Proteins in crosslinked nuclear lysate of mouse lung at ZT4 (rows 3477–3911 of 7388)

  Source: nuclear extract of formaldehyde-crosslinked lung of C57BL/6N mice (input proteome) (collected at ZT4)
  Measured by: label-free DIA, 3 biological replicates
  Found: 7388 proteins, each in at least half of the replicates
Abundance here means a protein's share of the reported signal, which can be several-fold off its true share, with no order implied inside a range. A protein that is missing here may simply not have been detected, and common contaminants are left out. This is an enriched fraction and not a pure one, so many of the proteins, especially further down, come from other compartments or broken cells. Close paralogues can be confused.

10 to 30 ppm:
{"gene": "Aamp", "usual location": ""}
{"gene": "Abca6", "usual location": "Golgi"}
{"gene": "Abcb6", "usual location": "cell membrane and mitochondrion"}
{"gene": "Abcb7", "usual location": "mitochondrion"}
{"gene": "Abcd1", "usual location": "peroxisome and mitochondrion"}
{"gene": "Abhd16a", "usual location": "membrane"}
{"gene": "Acot1", "usual location": "cytoplasm and cytosol"}
{"gene": "Acot4", "usual location": "peroxisome"}
{"gene": "Acsl6", "usual location": "mitochondrion and peroxisome"}
{"gene": "Adamtsl5", "usual location": ""}
{"gene": "Adck5", "usual location": "membrane"}
{"gene": "Adgrg6", "usual location": "cell membrane"}
{"gene": "Adgrl2", "usual location": "postsynaptic cell membrane"}
{"gene": "Adnp", "usual location": "nucleus and chromosome"}
{"gene": "Adss2", "usual location": "cytoplasm and mitochondrion"}
{"gene": "Agfg2", "usual location": ""}
{"gene": "Ago1", "usual location": "cytoplasm and p-body"}
{"gene": "Agpat3", "usual location": "endoplasmic reticulum and nucleus"}
{"gene": "Ahr", "usual location": "cytoplasm and nucleus"}
{"gene": "Aida", "usual location": ""}
{"gene": "Akr1c13", "usual location": ""}
{"gene": "Alg5", "usual location": "endoplasmic reticulum"}
{"gene": "Amph", "usual location": "cytoplasmic vesicle and secretory vesicle"}
{"gene": "Ankle2", "usual location": "endoplasmic reticulum"}
{"gene": "Ano1", "usual location": "apical cell membrane and presynapse"}
{"gene": "Antxr2", "usual location": "membrane"}
{"gene": "Anxa8", "usual location": ""}
{"gene": "Apob", "usual location": "cytoplasm and secreted"}
{"gene": "Apoo", "usual location": "mitochondrion and endoplasmic reticulum"}
{"gene": "Arhgap18", "usual location": "cytoplasm"}
{"gene": "Arhgap6", "usual location": "cytoplasm"}
{"gene": "Arhgef11", "usual location": ""}
{"gene": "Arih2", "usual location": "nucleus and cytoplasm"}
{"gene": "Arl6ip5", "usual location": "endoplasmic reticulum and cell membrane"}
{"gene": "Armc10", "usual location": "endoplasmic reticulum and mitochondrion"}
{"gene": "Asb6", "usual location": "cytoplasm"}
{"gene": "Ate1", "usual location": "nucleus and cytoplasm"}
{"gene": "Atp11a", "usual location": "cell membrane and early endosome"}
{"gene": "Atp11c", "usual location": "cell membrane and endoplasmic reticulum"}
{"gene": "Atp2b4", "usual location": "membrane and cell projection"}
{"gene": "Atp5f1e", "usual location": "mitochondrion"}
{"gene": "Atp5mj", "usual location": "mitochondrion"}
{"gene": "Atxn3", "usual location": "nucleus and lysosome"}
{"gene": "Bag2", "usual location": ""}
{"gene": "Bcas3", "usual location": "nucleus and cytoplasm"}
{"gene": "Bloc1s5", "usual location": ""}
{"gene": "Bloc1s6", "usual location": "cytoplasm and membrane"}
{"gene": "Bola1", "usual location": "mitochondrion"}
{"gene": "Bpifb1", "usual location": "secreted"}
{"gene": "Brd4", "usual location": "nucleus and chromosome"}
{"gene": "Bsdc1", "usual location": ""}
{"gene": "Bzw2", "usual location": "cytoplasm"}
{"gene": "C1qa", "usual location": "secreted and cell surface"}
{"gene": "C1qc", "usual location": "secreted and cell surface"}
{"gene": "C2cd2", "usual location": "membrane"}
{"gene": "C4bpa", "usual location": "secreted"}
{"gene": "C8a", "usual location": "secreted and target cell membrane"}
{"gene": "C8b", "usual location": "secreted and target cell membrane"}
{"gene": "Carnmt1", "usual location": "cytoplasm and cytosol"}
{"gene": "Cars2", "usual location": "mitochondrion"}
{"gene": "Cbl", "usual location": "cytoplasm and cell membrane"}
{"gene": "Ccdc25", "usual location": "cell membrane and endomembrane system"}
{"gene": "Ccl21a", "usual location": "secreted"}
{"gene": "Ccrl2", "usual location": "cell membrane"}
{"gene": "Ccser2", "usual location": "cytoplasm and cytoskeleton"}
{"gene": "Cd14", "usual location": "cell membrane and secreted"}
{"gene": "Cdc23", "usual location": ""}
{"gene": "Cdipt", "usual location": "endoplasmic reticulum and cell membrane"}
{"gene": "Cdk17", "usual location": ""}
{"gene": "Cebpb", "usual location": "nucleus and cytoplasm"}
{"gene": "Cert1", "usual location": "cytoplasm and Golgi"}
{"gene": "Cfap97", "usual location": ""}
{"gene": "Chid1", "usual location": "secreted and lysosome"}
{"gene": "Chmp6", "usual location": "endomembrane system and endosome membrane"}
{"gene": "Cmklr1", "usual location": "cell membrane"}
{"gene": "Cmtr1", "usual location": "nucleus"}
{"gene": "Cnot7", "usual location": "nucleus and cytoplasm"}
{"gene": "Cnot9", "usual location": "nucleus and cytoplasm"}
{"gene": "Cnpy3", "usual location": "endoplasmic reticulum"}
{"gene": "Cnpy4", "usual location": "secreted"}
{"gene": "Cog2", "usual location": "Golgi"}
{"gene": "Coq8a", "usual location": "mitochondrion"}
{"gene": "Coq9", "usual location": "mitochondrion"}
{"gene": "Coro2b", "usual location": "cytoplasm and cytoskeleton"}
{"gene": "Cox7b", "usual location": "mitochondrion"}
{"gene": "Cpox", "usual location": "mitochondrion"}
{"gene": "Crocc2", "usual location": ""}
{"gene": "Crtc3", "usual location": "nucleus and cytoplasm"}
{"gene": "Cryzl2", "usual location": ""}
{"gene": "Csnk1g3", "usual location": "cytoplasm"}
{"gene": "Cst3", "usual location": "secreted"}
{"gene": "Cstf2t", "usual location": "nucleus"}
{"gene": "Ctdspl2", "usual location": ""}
{"gene": "Cul4b", "usual location": "cytoplasm and nucleus"}
{"gene": "Cux1", "usual location": "nucleus"}
{"gene": "Cwc15", "usual location": "nucleus"}
{"gene": "Cwc22", "usual location": "nucleus"}
{"gene": "Cyp1a1", "usual location": "endoplasmic reticulum and mitochondrion"}
{"gene": "Cyp4f15", "usual location": ""}
{"gene": "Cyth1", "usual location": "cell membrane and cytoplasm"}
{"gene": "Dad1", "usual location": "endoplasmic reticulum"}
{"gene": "Ddrgk1", "usual location": "endoplasmic reticulum"}
{"gene": "Dennd4c", "usual location": "cytoplasmic vesicle membrane and cell membrane"}
{"gene": "Dffa", "usual location": "cytoplasm"}
{"gene": "Dhcr24", "usual location": "endoplasmic reticulum and Golgi"}
{"gene": "Dhrs3", "usual location": "membrane"}
{"gene": "Dicer1", "usual location": "cytoplasm"}
{"gene": "Dip2a", "usual location": "cell membrane and mitochondrion"}
{"gene": "Dis3", "usual location": "cytoplasm and nucleus"}
{"gene": "Dkc1", "usual location": "nucleus and nucleolus"}
{"gene": "Dlc1", "usual location": "cytoplasm and cell junction"}
{"gene": "Dnajc7", "usual location": "cytoplasm and nucleus"}
{"gene": "Dnttip2", "usual location": "nucleus and nucleolus"}
{"gene": "Dpy19l1", "usual location": "endoplasmic reticulum"}
{"gene": "Dtymk", "usual location": ""}
{"gene": "Dynlrb2", "usual location": "cytoplasm and cytoskeleton"}
{"gene": "Echdc1", "usual location": "cytoplasm and cytosol"}
{"gene": "Ednrb", "usual location": "cell membrane"}
{"gene": "Efnb1", "usual location": "cell membrane and membrane raft"}
{"gene": "Eif2b3", "usual location": ""}
{"gene": "Elmo3", "usual location": "cytoplasm"}
{"gene": "Elp2", "usual location": "cytoplasm and nucleus"}
{"gene": "Emc6", "usual location": "endoplasmic reticulum"}
{"gene": "Emid1", "usual location": "secreted and extracellular space"}
{"gene": "Enpp4", "usual location": "cell membrane"}
{"gene": "Ephb4", "usual location": "cell membrane"}
{"gene": "Ephx2", "usual location": "cytoplasm and peroxisome"}
{"gene": "Eps8", "usual location": "cytoplasm and cell cortex"}
{"gene": "Exoc3l4", "usual location": ""}
{"gene": "Exoc6", "usual location": "cytoplasm and perinuclear region"}
{"gene": "Exoc8", "usual location": "cytoplasm and perinuclear region"}
{"gene": "Exosc3", "usual location": "cytoplasm and nucleus"}
{"gene": "Exosc9", "usual location": "cytoplasm and nucleus"}
{"gene": "Fah", "usual location": ""}
{"gene": "Fam171a1", "usual location": ""}
{"gene": "Fdx1", "usual location": "mitochondrion"}
{"gene": "Filip1l", "usual location": "cytoplasm and membrane"}
{"gene": "Fis1", "usual location": "mitochondrion and peroxisome"}
{"gene": "Flad1", "usual location": "cytoplasm"}
{"gene": "Fmr1", "usual location": "cytoplasm and cytoplasmic ribonucleoprotein granule"}
{"gene": "Fndc3a", "usual location": "Golgi"}
{"gene": "Fryl", "usual location": ""}
{"gene": "Fut8", "usual location": "Golgi"}
{"gene": "Fyn", "usual location": "cytoplasm and nucleus"}
{"gene": "Gabpa", "usual location": "nucleus"}
{"gene": "Gale", "usual location": ""}
{"gene": "Gatad2a", "usual location": "nucleus and chromosome"}
{"gene": "Gbf1", "usual location": "Golgi and endoplasmic reticulum"}
{"gene": "Gemin2", "usual location": "nucleus and gem"}
{"gene": "Gfus", "usual location": ""}
{"gene": "Ghdc", "usual location": "endoplasmic reticulum and nucleus"}
{"gene": "Gid8", "usual location": "cytoplasm and nucleus"}
{"gene": "Gigyf2", "usual location": ""}
{"gene": "Gk", "usual location": "mitochondrion and nucleus"}
{"gene": "Gne", "usual location": "cytoplasm and cytosol"}
{"gene": "Golga4", "usual location": "cytoplasm and Golgi"}
{"gene": "Golga5", "usual location": "Golgi"}
{"gene": "Golm2", "usual location": "membrane"}
{"gene": "Gpaa1", "usual location": "endoplasmic reticulum"}
{"gene": "Gpc1", "usual location": "cell membrane and endosome"}
{"gene": "Grk2", "usual location": "cytoplasm and cell membrane"}
{"gene": "Grk5", "usual location": "cytoplasm and nucleus"}
{"gene": "Grk6", "usual location": "membrane"}
{"gene": "Gsta2", "usual location": ""}
{"gene": "Gtf2f2", "usual location": "nucleus"}
{"gene": "Gtpbp4", "usual location": "nucleus and nucleolus"}
{"gene": "Gys1", "usual location": ""}
{"gene": "H2-Q8", "usual location": "membrane"}
{"gene": "H2bc21", "usual location": "nucleus and chromosome"}
{"gene": "Hdac2", "usual location": "nucleus and cytoplasm"}
{"gene": "Hdhd3", "usual location": ""}
{"gene": "Heatr5b", "usual location": "cytoplasm and perinuclear region"}
{"gene": "Hebp1", "usual location": "cytoplasm"}
{"gene": "Hmbox1", "usual location": "nucleus and cytoplasm"}
{"gene": "Hmox1", "usual location": "endoplasmic reticulum"}
{"gene": "Hnmt", "usual location": "cytoplasm"}
{"gene": "Hrc", "usual location": ""}
{"gene": "Hspa14", "usual location": "cytoplasm and cytosol"}
{"gene": "Hspbp1", "usual location": ""}
{"gene": "Htatsf1", "usual location": "nucleus and chromosome"}
{"gene": "Ifit1", "usual location": "cytoplasm"}
{"gene": "Ifit3", "usual location": "cytoplasm and mitochondrion"}
{"gene": "Igbp1", "usual location": "cytoplasm"}
{"gene": "Ighg1", "usual location": "secreted"}
{"gene": "Ikbip", "usual location": "endoplasmic reticulum"}
{"gene": "Il4i1", "usual location": "secreted and cytoplasmic vesicle"}
{"gene": "Inip", "usual location": "nucleus"}
{"gene": "Inppl1", "usual location": "cytoplasm and cytosol"}
{"gene": "Ints5", "usual location": "nucleus and cytoplasm"}
{"gene": "Iqsec1", "usual location": "cytoplasm and nucleus"}
{"gene": "Irag1", "usual location": "membrane and cytoplasm"}
{"gene": "Irf3", "usual location": "cytoplasm and nucleus"}
{"gene": "Irgm2", "usual location": "cytoplasmic vesicle membrane and Golgi"}
{"gene": "Itga7", "usual location": "membrane"}
{"gene": "Itpkb", "usual location": ""}
{"gene": "Jak1", "usual location": "endomembrane system"}
{"gene": "Kcnab2", "usual location": "cytoplasm and membrane"}
{"gene": "Kcnq1", "usual location": "cell membrane and cytoplasmic vesicle membrane"}
{"gene": "Kdm3b", "usual location": "nucleus"}
{"gene": "Kdr", "usual location": "cell junction and endoplasmic reticulum"}
{"gene": "Kidins220", "usual location": ""}
{"gene": "Kif3a", "usual location": "cytoplasm and cytoskeleton"}
{"gene": "Klhl41", "usual location": "cytoplasm and cytoskeleton"}
{"gene": "Klkb1", "usual location": "secreted"}
{"gene": "Kyat3", "usual location": ""}
{"gene": "Kynu", "usual location": "cytoplasm and cytosol"}
{"gene": "L3hypdh", "usual location": ""}
{"gene": "Lancl2", "usual location": "nucleus and cytoplasm"}
{"gene": "Larp1", "usual location": "cytoplasm and cytoplasmic granule"}
{"gene": "Ldlr", "usual location": "cell membrane and membrane"}
{"gene": "Lpin2", "usual location": "nucleus and cytoplasm"}
{"gene": "Lratd2", "usual location": ""}
{"gene": "Lsm2", "usual location": "nucleus"}
{"gene": "Luzp1", "usual location": "cytoplasm and cytoskeleton"}
{"gene": "Ly6e", "usual location": "cell membrane"}
{"gene": "Ly6g6f", "usual location": ""}
{"gene": "Magix", "usual location": ""}
{"gene": "Map4k5", "usual location": "cytoplasm"}
{"gene": "Mast2", "usual location": "membrane and cytoplasm"}
{"gene": "Mboat7", "usual location": "endoplasmic reticulum"}
{"gene": "Mcm2", "usual location": "nucleus and chromosome"}
{"gene": "Med8", "usual location": "nucleus"}
{"gene": "Megf6", "usual location": "secreted"}
{"gene": "Mgp", "usual location": "secreted"}
{"gene": "Mib2", "usual location": "cytoplasm and endosome"}
{"gene": "Mical1", "usual location": "cytoplasm and cytoskeleton"}
{"gene": "Mlst8", "usual location": "lysosome and cytoplasm"}
{"gene": "Mocs3", "usual location": "cytoplasm and cytosol"}
{"gene": "Mon2", "usual location": "early endosome membrane"}
{"gene": "Mrc2", "usual location": "membrane"}
{"gene": "Mrpl12", "usual location": "mitochondrion"}
{"gene": "Mrpl22", "usual location": "mitochondrion"}
{"gene": "Mrpl27", "usual location": "mitochondrion"}
{"gene": "Mrpl9", "usual location": "mitochondrion"}
{"gene": "Mrps2", "usual location": "mitochondrion"}
{"gene": "Mrps26", "usual location": "mitochondrion"}
{"gene": "Mrps27", "usual location": "cytoplasm and mitochondrion"}
{"gene": "Mrps28", "usual location": "mitochondrion"}
{"gene": "Msrb1", "usual location": "cytoplasm and nucleus"}
{"gene": "Mtap", "usual location": "cytoplasm and nucleus"}
{"gene": "Mtcl1", "usual location": "lateral cell membrane and apical cell membrane"}
{"gene": "Mtco1", "usual location": "mitochondrion"}
{"gene": "Mtmr2", "usual location": "cytoplasm and early endosome membrane"}
{"gene": "Mybphl", "usual location": "cytoplasm and myofibril"}
{"gene": "Myo1e", "usual location": "cytoplasm and cell junction"}
{"gene": "Myo1g", "usual location": "cell membrane and cell projection"}
{"gene": "Myo7a", "usual location": "cytoplasm and cell cortex"}
{"gene": "Myom3", "usual location": "cytoplasm and myofibril"}
{"gene": "Naa38", "usual location": "cytoplasm and nucleus"}
{"gene": "Naaa", "usual location": "lysosome and membrane"}
{"gene": "Nadk", "usual location": ""}
{"gene": "Nbeal2", "usual location": "endoplasmic reticulum"}
{"gene": "Nck1", "usual location": "cytoplasm and endoplasmic reticulum"}
{"gene": "Nde1", "usual location": "cytoplasm and cytoskeleton"}
{"gene": "Ndufb2", "usual location": "mitochondrion"}
{"gene": "Ndufb3", "usual location": "mitochondrion"}
{"gene": "Ndufs7", "usual location": "mitochondrion"}
{"gene": "Nectin2", "usual location": "cell membrane"}
{"gene": "Nelfb", "usual location": "nucleus"}
{"gene": "Neo1", "usual location": "cell membrane"}
{"gene": "Nif3l1", "usual location": "cytoplasm and nucleus"}
{"gene": "Nit2", "usual location": "cytoplasm"}
{"gene": "Nkiras2", "usual location": "cytoplasm"}
{"gene": "Nme7", "usual location": "cytoplasm and cytoskeleton"}
{"gene": "Nmnat3", "usual location": "mitochondrion"}
{"gene": "Nmral1", "usual location": "cytoplasm and perinuclear region"}
{"gene": "Nolc1", "usual location": "nucleus and nucleolus"}
{"gene": "Notch1", "usual location": "cell membrane and late endosome membrane"}
{"gene": "Notch2", "usual location": "cell membrane and nucleus"}
{"gene": "Npr1", "usual location": "membrane"}
{"gene": "Nsdhl", "usual location": "endoplasmic reticulum and lipid droplet"}
{"gene": "Ntaq1", "usual location": "cytoplasm and cytosol"}
{"gene": "Nufip2", "usual location": "nucleus and cytoplasm"}
{"gene": "Nup107", "usual location": "nucleus and nuclear pore complex"}
{"gene": "Nup160", "usual location": "nucleus and nuclear pore complex"}
{"gene": "Nxn", "usual location": "cytoplasm and cytosol"}
{"gene": "Otud4", "usual location": "cytoplasm and nucleus"}
{"gene": "Oxld1", "usual location": ""}
{"gene": "Paip1", "usual location": "cytoplasm"}
{"gene": "Pak4", "usual location": "cytoplasm"}
{"gene": "Pals2", "usual location": "membrane"}
{"gene": "Parp9", "usual location": "cytoplasm and cytosol"}
{"gene": "Pbrm1", "usual location": "nucleus"}
{"gene": "Pde6d", "usual location": "cytoplasm and cytosol"}
{"gene": "Pde8b", "usual location": ""}
{"gene": "Pdxk", "usual location": "cytoplasm and cytosol"}
{"gene": "Pdzd8", "usual location": "endoplasmic reticulum"}
{"gene": "Phyhd1", "usual location": ""}
{"gene": "Pi4k2a", "usual location": "Golgi and membrane raft"}
{"gene": "Pid1", "usual location": "cytoplasm"}
{"gene": "Pkp3", "usual location": "nucleus and cell junction"}
{"gene": "Pkp4", "usual location": "cell junction and desmosome"}
{"gene": "Plau", "usual location": "secreted"}
{"gene": "Plekha1", "usual location": "cytoplasm and cell membrane"}
{"gene": "Plekha5", "usual location": ""}
{"gene": "Plpp3", "usual location": "cell membrane and basolateral cell membrane"}
{"gene": "Plscr1", "usual location": "cell membrane and nucleus"}
{"gene": "Plxna4", "usual location": "cell membrane"}
{"gene": "Pnpt1", "usual location": "cytoplasm and mitochondrion"}
{"gene": "Pofut1", "usual location": "endoplasmic reticulum"}
{"gene": "Pofut2", "usual location": "endoplasmic reticulum and Golgi"}
{"gene": "Poll", "usual location": "nucleus"}
{"gene": "Polr2f", "usual location": "nucleus and nucleolus"}
{"gene": "Ppfibp2", "usual location": ""}
{"gene": "Ppil2", "usual location": "nucleus"}
{"gene": "Ppp4c", "usual location": "cytoplasm and nucleus"}
{"gene": "Pptc7", "usual location": "mitochondrion"}
{"gene": "Prkar1b", "usual location": "cell membrane"}
{"gene": "Prkcq", "usual location": "cytoplasm and cell membrane"}
{"gene": "Prkd1", "usual location": "cytoplasm and cell membrane"}
{"gene": "Prrc1", "usual location": "Golgi and cytoplasm"}
{"gene": "Psmd10", "usual location": "cytoplasm and nucleus"}
{"gene": "Ptges2", "usual location": "Golgi and nucleus"}
{"gene": "Ptrhd1", "usual location": ""}
{"gene": "Pttg1ip", "usual location": "cell membrane and cytoplasm"}
{"gene": "Pum2", "usual location": "cytoplasm and cytoplasmic granule"}
{"gene": "Pus10", "usual location": "nucleus and cytoplasm"}
{"gene": "Pyhin1", "usual location": "nucleus"}
{"gene": "Q80X32", "usual location": ""}
{"gene": "Q8VE95", "usual location": ""}
{"gene": "QNG1", "usual location": ""}
{"gene": "Rab11fip1", "usual location": "recycling endosome and cytoplasmic vesicle"}
{"gene": "Rab32", "usual location": "mitochondrion and cytoplasmic vesicle"}
{"gene": "Rabgef1", "usual location": "cytoplasm and early endosome"}
{"gene": "Rad23a", "usual location": "nucleus"}
{"gene": "Rad54l2", "usual location": "nucleus"}
{"gene": "Ramac", "usual location": "nucleus"}
{"gene": "Rasa1", "usual location": ""}
{"gene": "Rasal2", "usual location": ""}
{"gene": "Rbm15", "usual location": "nucleus and nucleoplasm"}
{"gene": "Rbm42", "usual location": "nucleus and cytoplasm"}
{"gene": "Rchy1", "usual location": "nucleus and cytoplasm"}
{"gene": "Rdh10", "usual location": "microsome membrane and endoplasmic reticulum"}
{"gene": "Renbp", "usual location": ""}
{"gene": "Rhbdf1", "usual location": "endoplasmic reticulum and Golgi"}
{"gene": "Rhot1", "usual location": "mitochondrion"}
{"gene": "Rnf181", "usual location": ""}
{"gene": "Rnf2", "usual location": "nucleus and cytoplasm"}
{"gene": "Rnf214", "usual location": ""}
{"gene": "Rpap3", "usual location": ""}
{"gene": "Rps6ka4", "usual location": "nucleus"}
{"gene": "Rsl1d1", "usual location": "nucleus and nucleolus"}
{"gene": "Rsph1", "usual location": "cytoplasm and chromosome"}
{"gene": "Rtkn2", "usual location": ""}
{"gene": "Rufy1", "usual location": "early endosome membrane"}
{"gene": "Sap18", "usual location": "nucleus and cytoplasm"}
{"gene": "Sash1", "usual location": "cytoplasm"}
{"gene": "Sbspon", "usual location": "secreted and extracellular space"}
{"gene": "Scaf11", "usual location": ""}
{"gene": "Scfd2", "usual location": ""}
{"gene": "Sdc3", "usual location": "cell membrane"}
{"gene": "Selp", "usual location": "cell membrane"}
{"gene": "Sema3c", "usual location": "secreted"}
{"gene": "Sema7a", "usual location": "cell membrane"}
{"gene": "Septin1", "usual location": "cytoplasm and cytoskeleton"}
{"gene": "Sgcd", "usual location": "cell membrane and sarcolemma"}
{"gene": "Sgf29", "usual location": "nucleus"}
{"gene": "Sh3bgrl2", "usual location": "nucleus"}
{"gene": "Sh3d19", "usual location": "cytoplasm"}
{"gene": "Sh3pxd2a", "usual location": "cytoplasm and cell projection"}
{"gene": "She", "usual location": ""}
{"gene": "Siae", "usual location": "lysosome and cytoplasm"}
{"gene": "Sike1", "usual location": "cytoplasm"}
{"gene": "Sipa1l1", "usual location": "cytoplasm and cytoskeleton"}
{"gene": "Skic3", "usual location": "cytoplasm and nucleus"}
{"gene": "Slain2", "usual location": "cytoplasm and cytoskeleton"}
{"gene": "Slc9a1", "usual location": "cell membrane and basolateral cell membrane"}
{"gene": "Slco1b2", "usual location": "cell membrane"}
{"gene": "Smc4", "usual location": "nucleus and cytoplasm"}
{"gene": "Snap47", "usual location": "endomembrane system and cytoplasm"}
{"gene": "Snapin", "usual location": "membrane and cytoplasm"}
{"gene": "Snrpe", "usual location": "cytoplasm and cytosol"}
{"gene": "Snx33", "usual location": "cytoplasm and cytosol"}
{"gene": "Sorbs2", "usual location": "cytoplasm and perinuclear region"}
{"gene": "Spast", "usual location": "membrane and endoplasmic reticulum"}
{"gene": "Spcs3", "usual location": "endoplasmic reticulum"}
{"gene": "Spg21", "usual location": "cytoplasm"}
{"gene": "Spg7", "usual location": "mitochondrion"}
{"gene": "Sphk2", "usual location": "lysosome and cytoplasm"}
{"gene": "Ssbp1", "usual location": "mitochondrion"}
{"gene": "Ssu72", "usual location": "nucleus and cytoplasm"}
{"gene": "Stab1", "usual location": "membrane"}
{"gene": "Stard10", "usual location": "cell projection and cilium"}
{"gene": "Strip1", "usual location": "cytoplasm"}
{"gene": "Stx18", "usual location": "endoplasmic reticulum and Golgi"}
{"gene": "Supt4h1a/Supt4h1b", "usual location": "nucleus"}
{"gene": "Syap1", "usual location": "cytoplasm and perinuclear region"}
{"gene": "Synpo2l", "usual location": "cytoplasm and cytoskeleton"}
{"gene": "Sypl1", "usual location": "cytoplasmic vesicle membrane and melanosome"}
{"gene": "Taf5", "usual location": "nucleus"}
{"gene": "Taf6", "usual location": "nucleus"}
{"gene": "Tap1", "usual location": "endoplasmic reticulum"}
{"gene": "Tcaf2", "usual location": "cell membrane"}
{"gene": "Tfip11", "usual location": "cytoplasm and nucleus"}
{"gene": "Tfrc", "usual location": "cell membrane and melanosome"}
{"gene": "Thoc6", "usual location": "nucleus"}
{"gene": "Thoc7", "usual location": "cytoplasm and nucleus"}
{"gene": "Timm13", "usual location": "mitochondrion"}
{"gene": "Tle5", "usual location": "nucleus"}
{"gene": "Tlk2", "usual location": "nucleus and nucleoplasm"}
{"gene": "Tm9sf2", "usual location": "endosome membrane and Golgi"}
{"gene": "Tomm20", "usual location": "mitochondrion"}
{"gene": "Tomm40", "usual location": "mitochondrion"}
{"gene": "Tpmt", "usual location": "cytoplasm"}
{"gene": "Trafd1", "usual location": ""}
{"gene": "Tram1", "usual location": "endoplasmic reticulum"}
{"gene": "Trappc11", "usual location": "Golgi"}
{"gene": "Trappc6b", "usual location": "Golgi and endoplasmic reticulum"}
{"gene": "Trim56", "usual location": "cytoplasm"}
{"gene": "Tspan9", "usual location": "membrane"}
{"gene": "Tsr2", "usual location": ""}
{"gene": "Ttc1", "usual location": ""}
{"gene": "Tut7", "usual location": "cytoplasm"}
{"gene": "Uba3", "usual location": ""}
{"gene": "Uba5", "usual location": "cytoplasm and nucleus"}
{"gene": "Ubash3b", "usual location": "cytoplasm and nucleus"}
{"gene": "Ube2g2", "usual location": "endoplasmic reticulum and lipid droplet"}
{"gene": "Ubl5", "usual location": "cytoplasm and nucleus"}
{"gene": "Ubp1", "usual location": "nucleus"}
{"gene": "Ubqln4", "usual location": "nucleus and cytoplasm"}
{"gene": "Ufm1", "usual location": "nucleus and cytoplasm"}
{"gene": "Ufsp2", "usual location": "endoplasmic reticulum and cytoplasm"}
{"gene": "Unc45a", "usual location": "cytoplasm and perinuclear region"}
{"gene": "Upk3b", "usual location": "cell membrane"}
{"gene": "Usp24", "usual location": ""}
{"gene": "Vps26c", "usual location": "endosome"}
{"gene": "Washc1", "usual location": "early endosome membrane and recycling endosome membrane"}
{"gene": "Washc5", "usual location": "cytoplasm and cytosol"}
{"gene": "Xpnpep2", "usual location": "cell membrane"}
{"gene": "Xpo7", "usual location": "cytoplasm and nucleus"}
{"gene": "Ylpm1", "usual location": "nucleus"}
{"gene": "Ypel5", "usual location": "nucleus and cytoplasm"}
{"gene": "Zc3h14", "usual location": "nucleus"}
{"gene": "Zeb2", "usual location": "nucleus and chromosome"}
{"gene": "Zmat2", "usual location": "nucleus"}